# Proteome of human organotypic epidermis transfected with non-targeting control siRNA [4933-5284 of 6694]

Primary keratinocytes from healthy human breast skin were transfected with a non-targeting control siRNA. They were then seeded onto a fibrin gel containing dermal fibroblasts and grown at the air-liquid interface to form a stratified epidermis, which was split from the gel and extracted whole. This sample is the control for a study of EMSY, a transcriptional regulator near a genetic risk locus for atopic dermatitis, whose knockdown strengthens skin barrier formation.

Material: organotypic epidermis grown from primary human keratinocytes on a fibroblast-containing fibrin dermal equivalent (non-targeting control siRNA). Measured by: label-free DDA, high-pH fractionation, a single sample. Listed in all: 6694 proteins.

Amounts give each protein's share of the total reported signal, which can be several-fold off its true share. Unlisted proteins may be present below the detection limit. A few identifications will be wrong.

symbol,protein_id,description,abundance (ppm)
ZCCHC8,Q6NZY4,Zinc finger CCHC domain-containing protein 8,3.7
TAB2,Q9NYJ8,TGF-beta-activated kinase 1 and MAP3K7-binding protein 2,3.7
RAP2A,P10114,Ras-related protein Rap-2a,3.7
CTDNEP1,O95476,CTD nuclear envelope phosphatase 1,3.7
ATXN7L3B,Q96GX2,Ataxin-7-like protein 3B,3.7
UQCC2,Q9BRT2,Ubiquinol-cytochrome c reductase complex assembly factor 2,3.7
VWA1,Q6PCB0,von Willebrand factor A domain-containing protein 1,3.7
FAAH,O00519,Fatty-acid amide hydrolase 1,3.7
TRMT1,Q9NXH9,tRNA (guanine(26)-N(2))-dimethyltransferase,3.7
RRP15,Q9Y3B9,RRP15-like protein,3.6
CNOT8,Q9UFF9,CCR4-NOT transcription complex subunit 8,3.6
FNDC3B,Q53EP0,Fibronectin type III domain-containing protein 3B,3.6
ARMC9,Q7Z3E5,LisH domain-containing protein ARMC9,3.6
WWC1,Q8IX03,Protein KIBRA,3.6
CBLC,Q9ULV8,E3 ubiquitin-protein ligase CBL-C,3.6
GTPBP2,Q9BX10,GTP-binding protein 2,3.6
PTOV1,Q86YD1,Prostate tumor-overexpressed gene 1 protein,3.6
PATL1,Q86TB9,Protein PAT1 homolog 1,3.6
OCLN,Q16625,Occludin,3.6
MAPK8IP3,Q9UPT6,C-Jun-amino-terminal kinase-interacting protein 3,3.6
LUC7L,Q9NQ29,Putative RNA-binding protein Luc7-like 1,3.6
CYTH2,Q99418,Cytohesin-2,3.6
MAEA,Q7L5Y9,E3 ubiquitin-protein transferase MAEA,3.6
CCN2,P29279,CCN family member 2,3.6
DENND6A,Q8IWF6,Protein DENND6A,3.6
MECP2,E1B2J3,Methyl-CpG-binding protein 2,3.6
CARD14,Q9BXL6,Caspase recruitment domain-containing protein 14,3.6
KDM6A,O15550,Lysine-specific demethylase 6A,3.6
CASP9,P55211,Caspase-9,3.6
UBE2Q1,Q7Z7E8,Ubiquitin-conjugating enzyme E2 Q1,3.6
SHTN1,A0MZ66,Shootin-1,3.6
LRRFIP2,Q9Y608,Leucine-rich repeat flightless-interacting protein 2,3.6
RAF1,P04049,RAF proto-oncogene serine/threonine-protein kinase,3.6
MRPL2,Q5T653,Large ribosomal subunit protein uL2m,3.6
SLC39A11,Q8N1S5,Zinc transporter ZIP11,3.5
OMA1,Q96E52,"Metalloendopeptidase OMA1, mitochondrial",3.5
EXT2,Q93063,Exostosin-2,3.5
TMEM65,Q6PI78,Transmembrane protein 65,3.5
CCNY,Q8ND76,Cyclin-Y,3.5
PEX1,O43933,Peroxisomal ATPase PEX1,3.5
CD55,P08174,Complement decay-accelerating factor,3.5
ATF7IP,Q6VMQ6,Activating transcription factor 7-interacting protein 1,3.5
WWC3,Q9ULE0,Protein WWC3,3.5
SHB,Q15464,SH2 domain-containing adapter protein B,3.5
KIF3A,Q9Y496,Kinesin-like protein KIF3A,3.5
ERCC1,P07992,DNA excision repair protein ERCC-1,3.5
SSU72,Q9NP77,RNA polymerase II subunit A C-terminal domain phosphatase SSU72,3.5
CDKN1B,P46527,Cyclin-dependent kinase inhibitor 1B,3.5
CFB,Q864V9,Complement factor B,3.5
ZNF460,Q14592,Zinc finger protein 460,3.5
GRAMD2B,Q96HH9,GRAM domain-containing protein 2B,3.5
GGA3,Q9NZ52,ADP-ribosylation factor-binding protein GGA3,3.5
MED25,Q71SY5,Mediator of RNA polymerase II transcription subunit 25,3.5
SERPING1,P05155,Plasma protease C1 inhibitor,3.5
DAXX,Q9UER7,Death domain-associated protein 6,3.5
BIRC2,Q13490,Baculoviral IAP repeat-containing protein 2,3.5
TYSND1,Q2T9J0,Peroxisomal leader peptide-processing protease,3.5
SH3RF2,Q8TEC5,E3 ubiquitin-protein ligase SH3RF2,3.5
AP5M1,Q9H0R1,AP-5 complex subunit mu-1,3.5
ZC3H7A,Q8IWR0,Zinc finger CCCH domain-containing protein 7A,3.4
MGAT2,Q10469,"Alpha-1,6-mannosyl-glycoprotein 2-beta-N-acetylglucosaminyltransferase",3.4
CAP2,P40123,Adenylyl cyclase-associated protein 2,3.4
SIPA1,Q96FS4,Signal-induced proliferation-associated protein 1,3.4
TUBGCP6,Q96RT7,Gamma-tubulin complex component 6,3.4
MRPL20,Q9BYC9,Large ribosomal subunit protein bL20m,3.4
SELENOM,Q8WWX9,Selenoprotein M,3.4
SLC1A4,P43007,Neutral amino acid transporter A,3.4
POGZ,Q7Z3K3,Pogo transposable element with ZNF domain,3.4
MTMR10,Q9NXD2,Myotubularin-related protein 10,3.4
FHIT,P49789,Bis(5'-adenosyl)-triphosphatase,3.4
UHRF2,Q96PU4,E3 ubiquitin-protein ligase UHRF2,3.4
SPRR2B/SPRR2D/SPRR2A/…,P35325,Small proline-rich protein 2B,3.4
CHD2,O14647,Chromodomain-helicase-DNA-binding protein 2,3.4
TTI1,O43156,TELO2-interacting protein 1 homolog,3.4
KCTD10,Q9H3F6,BTB/POZ domain-containing adapter for CUL3-mediated RhoA degradation protein 3,3.4
ntpcr,B8K0C4,,3.4
GDE1,Q9NZC3,Glycerophosphodiester phosphodiesterase 1,3.4
PAAF1,Q9BRP4,Proteasomal ATPase-associated factor 1,3.4
PPIL2,Q13356,RING-type E3 ubiquitin-protein ligase PPIL2,3.4
ELMOD1,Q8N336,ELMO domain-containing protein 1,3.4
MTG1,Q9BT17,Mitochondrial ribosome-associated GTPase 1,3.4
SLC66A3,Q8N755,Solute carrier family 66 member 3,3.4
FYB1,O15117,FYN-binding protein 1,3.4
OTUD4,Q01804,OTU domain-containing protein 4,3.4
RBM17,Q96I25,Splicing factor 45,3.4
RPUSD2,Q8IZ73,Pseudouridylate synthase RPUSD2,3.4
NDUFV3,P56181,"NADH dehydrogenase [ubiquinone] flavoprotein 3, mitochondrial",3.4
PQBP1,A2T806,Polyglutamine-binding protein 1,3.4
LRRC14,Q15048,Leucine-rich repeat-containing protein 14,3.4
PACS2,Q86VP3,Phosphofurin acidic cluster sorting protein 2,3.4
C2CD2L,O14523,Phospholipid transfer protein C2CD2L,3.4
LRRC20,Q8TCA0,Leucine-rich repeat-containing protein 20,3.4
PSD3,Q9NYI0,PH and SEC7 domain-containing protein 3,3.4
DCP1B,Q8IZD4,mRNA-decapping enzyme 1B,3.4
POLG2,Q9UHN1,DNA polymerase subunit gamma-2,3.3
NDUFAF7,Q7L592,"Protein arginine methyltransferase NDUFAF7, mitochondrial",3.3
FLCN,Q8NFG4,Folliculin,3.3
BAG1,Q99933,BAG family molecular chaperone regulator 1,3.3
GPAA1,O43292,GPI-anchor transamidase component GPAA1,3.3
HERC3,Q15034,Probable E3 ubiquitin-protein ligase HERC3,3.3
ZFYVE21,Q9BQ24,Zinc finger FYVE domain-containing protein 21,3.3
LAMB2,P55268,Laminin subunit beta-2,3.3
RILPL1,Q5EBL4,RILP-like protein 1,3.3
TIMMDC1,Q9NPL8,"Complex I assembly factor TIMMDC1, mitochondrial",3.3
QSOX2,Q6ZRP7,Sulfhydryl oxidase 2,3.3
LNX1,Q8TBB1,E3 ubiquitin-protein ligase LNX,3.3
PTGR3,Q8N4Q0,Prostaglandin reductase 3,3.3
IFRD2,Q12894,Interferon-related developmental regulator 2,3.3
MARF1,Q9Y4F3,Meiosis regulator and mRNA stability factor 1,3.3
ARHGAP12,Q8IWW6,Rho GTPase-activating protein 12,3.3
PHLDA2,Q53GA4,Pleckstrin homology-like domain family A member 2,3.3
SLC25A32,Q9H2D1,Solute carrier family 25 member 32,3.3
MSH6,P52701,DNA mismatch repair protein Msh6,3.3
ARID2,Q68CP9,AT-rich interactive domain-containing protein 2,3.3
ALKBH8,Q96BT7,tRNA (carboxymethyluridine(34)-5-O)-methyltransferase ALKBH8,3.3
POMP,Q9Y244,Proteasome maturation protein,3.3
GPX3,P22352,Glutathione peroxidase 3,3.3
FXYD3,Q14802,FXYD domain-containing ion transport regulator 3,3.3
RPS6KB1,P23443,Ribosomal protein S6 kinase beta-1,3.3
RXRB,A0A0G2JKR7,Retinoic acid receptor RXR-beta,3.3
PHLDB2,Q86SQ0,Pleckstrin homology-like domain family B member 2,3.3
RSF1,Q96T23,Remodeling and spacing factor 1,3.3
GDAP2,Q9NXN4,Ganglioside-induced differentiation-associated protein 2,3.3
RPS6KB2,Q9UBS0,Ribosomal protein S6 kinase beta-2,3.3
HDAC8,Q9BY41,Histone deacetylase 8,3.3
TIMM21,Q9BVV7,Mitochondrial import inner membrane translocase subunit Tim21,3.3
SRBD1,Q8N5C6,S1 RNA-binding domain-containing protein 1,3.3
RIF1,Q5UIP0,Telomere-associated protein RIF1,3.3
PPP4R3B,Q5MIZ7,Serine/threonine-protein phosphatase 4 regulatory subunit 3B,3.3
UBE2F,Q969M7,NEDD8-conjugating enzyme UBE2F,3.3
STARD3NL,O95772,STARD3 N-terminal-like protein,3.3
FAM89A,Q96GI7,Protein FAM89A,3.3
RASSF5,Q8WWW0,Ras association domain-containing protein 5,3.2
KDM5C,P41229,Lysine-specific demethylase 5C,3.2
QTRT2,Q9H974,Queuine tRNA-ribosyltransferase accessory subunit 2,3.2
FBXL20,Q96IG2,F-box/LRR-repeat protein 20,3.2
ENTPD2,Q9Y5L3,Ectonucleoside triphosphate diphosphohydrolase 2,3.2
IRF2BPL,Q9H1B7,Probable E3 ubiquitin-protein ligase IRF2BPL,3.2
PIKFYVE,Q9Y2I7,1-phosphatidylinositol 3-phosphate 5-kinase,3.2
ELF3,P78545,ETS-related transcription factor Elf-3,3.2
TMEM106B,Q9NUM4,Transmembrane protein 106B,3.2
SMARCD1,Q96GM5,SWI/SNF-related matrix-associated actin-dependent regulator of chromatin subfamily D member 1,3.2
ZC3H11A,O75152,Zinc finger CCCH domain-containing protein 11A,3.2
RAD23A,P54725,UV excision repair protein RAD23 homolog A,3.2
PCTK1,Q9BRL4,Cyclin-dependent kinase 16,3.2
EDIL3,O43854,EGF-like repeat and discoidin I-like domain-containing protein 3,3.2
STXBP4,Q6ZWJ1,Syntaxin-binding protein 4,3.2
NOCT,Q9UK39,Nocturnin,3.2
SIKE1,Q9BRV8,Suppressor of IKBKE 1,3.2
FOXRED1,Q96CU9,FAD-dependent oxidoreductase domain-containing protein 1,3.2
TMEM131,Q92545,Transmembrane protein 131,3.2
A0A0R4IVY1,A0A0R4IVY1,,3.2
FMO2,Q99518,Flavin-containing monooxygenase 2,3.2
RBMS1,P29558,"RNA-binding motif, single-stranded-interacting protein 1",3.2
POLR1B,Q9H9Y6,DNA-directed RNA polymerase I subunit RPA2,3.2
ARPP19,P56211,cAMP-regulated phosphoprotein 19,3.2
MLLT11,Q13015,Protein AF1q,3.2
PM20D2,Q8IYS1,Xaa-Arg dipeptidase,3.2
NMI,Q13287,N-myc-interactor,3.2
CAPN5,O15484,Calpain-5,3.2
LRP10,Q7Z4F1,Low-density lipoprotein receptor-related protein 10,3.2
DCTN6,O00399,Dynactin subunit 6,3.2
UVRAG,Q9P2Y5,UV radiation resistance-associated gene protein,3.2
ARHGEF10,O15013,Rho guanine nucleotide exchange factor 10,3.2
DUSP22,Q9NRW4,Dual specificity protein phosphatase 22,3.2
UNC93B1,Q9H1C4,Protein unc-93 homolog B1,3.2
ACAD10,Q6JQN1,Acyl-CoA dehydrogenase family member 10,3.2
VPS13B,Q7Z7G8,Intermembrane lipid transfer protein VPS13B,3.2
MARK3,P27448,MAP/microtubule affinity-regulating kinase 3,3.2
SCYL3,Q8IZE3,Protein-associating with the carboxyl-terminal domain of ezrin,3.2
ELOVL5,Q9NYP7,Very long chain fatty acid elongase 5,3.2
LPIN3,Q9BQK8,Phosphatidate phosphatase LPIN3,3.1
PGLYRP3,Q96LB9,Peptidoglycan recognition protein 3,3.1
CHD1,O14646,Chromodomain-helicase-DNA-binding protein 1,3.1
PPFIA3,O75145,Liprin-alpha-3,3.1
GCSH,P23434,"Glycine cleavage system H protein, mitochondrial",3.1
MTSS1,O43312,Protein MTSS 1,3.1
MRPL33,O75394,Large ribosomal subunit protein bL33m,3.1
EHMT2,Q96KQ7,Histone-lysine N-methyltransferase EHMT2,3.1
RAB3IP,Q96QF0,Rab-3A-interacting protein,3.1
DNAJA4,Q8WW22,DnaJ homolog subfamily A member 4,3.1
ZNF687,Q8N1G0,Zinc finger protein 687,3.1
PPP1R2,P41236,Protein phosphatase inhibitor 2,3.1
FAM118B,Q9BPY3,Protein FAM118B,3.1
TMEM223,A0PJW6,Transmembrane protein 223,3.1
PLPP2,O43688,Phospholipid phosphatase 2,3.1
RAB23,Q9ULC3,Ras-related protein Rab-23,3.1
RFFL,Q8WZ73,E3 ubiquitin-protein ligase rififylin,3.1
TMEM147,Q9BVK8,BOS complex subunit TMEM147,3.1
CHPF,Q8IZ52,Chondroitin sulfate synthase 2,3.1
NCAPD2,Q15021,Condensin complex subunit 1,3.1
TMOD2,Q9NZR1,Tropomodulin-2,3.1
EXOSC8,Q96B26,Exosome complex component RRP43,3.1
MRPL48,Q96GC5,Large ribosomal subunit protein mL48,3.1
PYM1,Q9BRP8,Partner of Y14 and mago,3.1
PRODH,O43272,"Proline dehydrogenase 1, mitochondrial",3.1
NBR1,Q14596,Next to BRCA1 gene 1 protein,3.1
C4B/C4A,P0C0L5,Complement C4-B,3.1
PAM,P19021,Peptidyl-glycine alpha-amidating monooxygenase,3.1
ZNRD2,O60232,Protein ZNRD2,3.1
MED30,Q96HR3,Mediator of RNA polymerase II transcription subunit 30,3.1
CCDC97,Q96F63,Coiled-coil domain-containing protein 97,3.1
FER,P16591,Tyrosine-protein kinase Fer,3
FAM8A1,Q9UBU6,Protein FAM8A1,3
CPEB4,Q17RY0,Cytoplasmic polyadenylation element-binding protein 4,3
RBM26,Q5T8P6,RNA-binding protein 26,3
GPX8,Q8TED1,Probable glutathione peroxidase 8,3
SLC38A5,Q8WUX1,Sodium-coupled neutral amino acid transporter 5,3
PPTC7,Q8NI37,Protein phosphatase PTC7 homolog,3
MUC16,Q8WXI7,Mucin-16,3
TRIM13,O60858,E3 ubiquitin-protein ligase TRIM13,3
FOXO3,O43524,Forkhead box protein O3,3
FHL3,Q13643,Four and a half LIM domains protein 3,3
MX2,P20592,Interferon-induced GTP-binding protein Mx2,3
DNMBP,Q6XZF7,Dynamin-binding protein,3
CFL2,Q9Y281,Cofilin-2,3
RPS27L,Q71UM5,Ribosomal protein eS27-like,3
POGLUT3,Q7Z4H8,Protein O-glucosyltransferase 3,3
E7F9N7,E7F9N7,,3
ERCC5,P28715,DNA excision repair protein ERCC-5,3
COL4A1,P02462,Collagen alpha-1(IV) chain,3
WTAP,Q15007,Pre-mRNA-splicing regulator WTAP,3
MGME1,Q9BQP7,Mitochondrial genome maintenance exonuclease 1,3
TOMM7,Q9P0U1,Mitochondrial import receptor subunit TOM7 homolog,3
SULT1B1,O43704,Sulfotransferase 1B1,3
TMEM9B,Q9NQ34,Transmembrane protein 9B,3
PARN,O95453,Poly(A)-specific ribonuclease PARN,3
PARP12,Q9H0J9,Protein mono-ADP-ribosyltransferase PARP12,2.9
SOS2,Q07890,Son of sevenless homolog 2,2.9
SLC35F2,Q8IXU6,Solute carrier family 35 member F2,2.9
PNPLA4,P41247,Patatin-like phospholipase domain-containing protein 4,2.9
FBXO30,Q8TB52,F-box only protein 30,2.9
ANKIB1,Q9P2G1,Ankyrin repeat and IBR domain-containing protein 1,2.9
MAPKBP1,O60336,Mitogen-activated protein kinase-binding protein 1,2.9
PLXNA3,P51805,Plexin-A3,2.9
ABCB10,Q9NRK6,"ATP-binding cassette sub-family B member 10, mitochondrial",2.9
MTRR,Q9UBK8,Methionine synthase reductase,2.9
MIDEAS,Q6PJG2,Mitotic deacetylase-associated SANT domain protein,2.9
STN1,Q9H668,CST complex subunit STN1,2.9
MZT2B,Q6NZ67,Mitotic-spindle organizing protein 2B,2.9
RFX1,P22670,MHC class II regulatory factor RFX1,2.9
NCF2,P19878,Neutrophil cytosol factor 2,2.9
ANO1,Q5XXA6,Anoctamin-1,2.9
SNX7,Q9UNH6,Sorting nexin-7,2.9
HACE1,Q8IYU2,E3 ubiquitin-protein ligase HACE1,2.9
FAM210A,Q96ND0,Protein FAM210A,2.9
NOP16,Q9Y3C1,Nucleolar protein 16,2.9
EMC4,Q5J8M3,ER membrane protein complex subunit 4,2.9
DCTPP1,Q9H773,dCTP pyrophosphatase 1,2.9
RNF223,E7ERA6,RING finger protein 223,2.9
MICALL2,Q8IY33,MICAL-like protein 2,2.9
MIB1,Q86YT6,E3 ubiquitin-protein ligase MIB1,2.9
LEO1,Q8WVC0,RNA polymerase-associated protein LEO1,2.9
SLC25A16,P16260,Solute carrier family 25 member 16,2.9
VIPAS39,Q9H9C1,Spermatogenesis-defective protein 39 homolog,2.9
NDUFAF5,Q5TEU4,"Arginine-hydroxylase NDUFAF5, mitochondrial",2.9
TLN2,Q9Y4G6,Talin-2,2.9
KREMEN1,Q96MU8,Kremen protein 1,2.9
USP48,Q86UV5,Ubiquitin carboxyl-terminal hydrolase 48,2.9
TBC1D13,Q9NVG8,TBC1 domain family member 13,2.9
F13B,P05160,Coagulation factor XIII B chain,2.9
KLHL25,Q9H0H3,Kelch-like protein 25,2.8
TBC1D22B,Q95LL3,TBC1 domain family member 22B,2.8
ZKSCAN1,P17029,Zinc finger protein with KRAB and SCAN domains 1,2.8
KIFAP3,Q92845,Kinesin-associated protein 3,2.8
MRPL58,Q14197,Large ribosomal subunit protein mL62,2.8
KRT84,Q9NSB2,"Keratin, type II cuticular Hb4",2.8
CRELD1,Q96HD1,Protein disulfide isomerase CRELD1,2.8
CEACAM7,Q14002,Cell adhesion molecule CEACAM7,2.8
MCC,P23508,Colorectal mutant cancer protein,2.8
ERI1,Q8IV48,3'-5' exoribonuclease 1,2.8
HOOK3,Q86VS8,Protein Hook homolog 3,2.8
MGAT4B,Q9UQ53,"Alpha-1,3-mannosyl-glycoprotein 4-beta-N-acetylglucosaminyltransferase B",2.8
PANK2,Q9BZ23,"Pantothenate kinase 2, mitochondrial",2.8
MKLN1,Q9UL63,Muskelin,2.8
COX15,Q7KZN9,Heme A synthase COX15,2.8
NHLRC3,Q5JS37,NHL repeat-containing protein 3,2.8
ESF1,Q9H501,ESF1 homolog,2.8
C19orf12,Q9NSK7,Protein C19orf12,2.8
CPS1,P31327,"Carbamoyl-phosphate synthase [ammonia], mitochondrial",2.8
RHOD,O00212,Rho-related GTP-binding protein RhoD,2.8
Dennd2b,Q924W7,DENN domain-containing protein 2B,2.8
ELOA,Q14241,Elongin-A,2.8
SLX9,Q9NSI2,Ribosome biogenesis protein SLX9 homolog,2.8
TIMM17B,O60830,Mitochondrial import inner membrane translocase subunit Tim17-B,2.8
KDM4B,O94953,Lysine-specific demethylase 4B,2.8
PEX11G,Q96HA9,Peroxisomal membrane protein 11C,2.8
SP110,Q9HB58,Sp110 nuclear body protein,2.8
PIP5K1C,O60331,Phosphatidylinositol 4-phosphate 5-kinase type-1 gamma,2.8
TPST1,O60507,Protein-tyrosine sulfotransferase 1,2.8
BLOC1S6,Q9UL45,Biogenesis of lysosome-related organelles complex 1 subunit 6,2.8
ATXN3,D3VVL3,Ataxin-3,2.8
DDX51,Q8N8A6,ATP-dependent RNA helicase DDX51,2.7
RFK,Q969G6,Riboflavin kinase,2.7
RIOK1,Q9BRS2,Serine/threonine-protein kinase RIO1,2.7
SLC38A7,Q9NVC3,Sodium-coupled neutral amino acid transporter 7,2.7
LETMD1,Q6P1Q0,LETM1 domain-containing protein 1,2.7
GALNT5,Q7Z7M9,Polypeptide N-acetylgalactosaminyltransferase 5,2.7
PXMP4,Q9Y6I8,Peroxisomal membrane protein 4,2.7
POLR2J,P52435,DNA-directed RNA polymerase II subunit RPB11-a,2.7
TMCC3,Q9ULS5,Transmembrane and coiled-coil domain protein 3,2.7
SLC41A3,Q96GZ6,Solute carrier family 41 member 3,2.7
CLK4,Q9HAZ1,Dual specificity protein kinase CLK4,2.7
NBN,O60934,Nibrin,2.7
B4GALNT3,Q6L9W6,"Beta-1,4-N-acetylgalactosaminyltransferase 3",2.7
CLCN5,P51795,H(+)/Cl(-) exchange transporter 5,2.7
GDF15,Q99988,Growth/differentiation factor 15,2.7
SZT2,Q5T011,KICSTOR complex protein SZT2,2.7
PBLD,P30039,Phenazine biosynthesis-like domain-containing protein,2.7
HPSE,Q9Y251,Heparanase,2.7
EFCAB14,O75071,EF-hand calcium-binding domain-containing protein 14,2.7
GTF2B,Q00403,Transcription initiation factor IIB,2.7
GEMIN7,Q9H840,Gem-associated protein 7,2.7
NDUFB11,Q9NX14,"NADH dehydrogenase [ubiquinone] 1 beta subcomplex subunit 11, mitochondrial",2.7
PHC3,Q8NDX5,Polyhomeotic-like protein 3,2.7
CCS,O14618,Copper chaperone for superoxide dismutase,2.7
WNT11,O96014,Protein Wnt-11,2.7
TMEM168,Q9H0V1,Transmembrane protein 168,2.7
MBD3,O95983,Methyl-CpG-binding domain protein 3,2.7
NFATC1,O95644,"Nuclear factor of activated T-cells, cytoplasmic 1",2.7
MITD1,Q8WV92,MIT domain-containing protein 1,2.7
ANKRD54,Q6NXT1,Ankyrin repeat domain-containing protein 54,2.7
MOCS2,O96007,Molybdopterin synthase catalytic subunit,2.7
YEATS2,Q9ULM3,YEATS domain-containing protein 2,2.7
RBM7,Q9Y580,RNA-binding protein 7,2.7
MED21,Q13503,Mediator of RNA polymerase II transcription subunit 21,2.7
HSD17B8,Q92506,(3R)-3-hydroxyacyl-CoA dehydrogenase,2.7
KLRG2,A4D1S0,Killer cell lectin-like receptor subfamily G member 2,2.7
PIK3CD,O00329,"Phosphatidylinositol 4,5-bisphosphate 3-kinase catalytic subunit delta isoform",2.7
TICAM1,Q8IUC6,TIR domain-containing adapter molecule 1,2.7
NDUFAF1,Q9Y375,"Complex I intermediate-associated protein 30, mitochondrial",2.7
DNMT1,P26358,DNA (cytosine-5)-methyltransferase 1,2.7
CBLL1,Q75N03,E3 ubiquitin-protein ligase Hakai,2.7
HIGD2A,Q9BW72,"HIG1 domain family member 2A, mitochondrial",2.7
UPK3BL1/UPK3BL2,B0FP48,Uroplakin-3b-like protein 1,2.7
PARP10,Q53GL7,Protein mono-ADP-ribosyltransferase PARP10,2.7
VPS54,Q9P1Q0,Vacuolar protein sorting-associated protein 54,2.7
BTD,P43251,Biotinidase,2.6
LIG3,P49916,DNA ligase 3,2.6
PRKAG2,Q9UGJ0,5'-AMP-activated protein kinase subunit gamma-2,2.6
RABGEF1,Q9UJ41,Rab5 GDP/GTP exchange factor,2.6
KALRN,O60229,Kalirin,2.6
PTPN14,Q15678,Tyrosine-protein phosphatase non-receptor type 14,2.6
CDC40,O60508,Pre-mRNA-processing factor 17,2.6
SPRYD3,Q8NCJ5,SPRY domain-containing protein 3,2.6
TDP2,O95551,Tyrosyl-DNA phosphodiesterase 2,2.6
NHEJ1,Q9H9Q4,Non-homologous end-joining factor 1,2.6
DFFB,O76075,DNA fragmentation factor subunit beta,2.6
ARSB,P15848,Arylsulfatase B,2.6
PAN3,Q6ZMN5,PAB-dependent poly(A)-specific ribonuclease subunit PAN3,2.6
PPP2R3A,Q06190,Serine/threonine-protein phosphatase 2A regulatory subunit B'' subunit alpha,2.6
UAP1,Q16222,UDP-N-acetylhexosamine pyrophosphorylase,2.6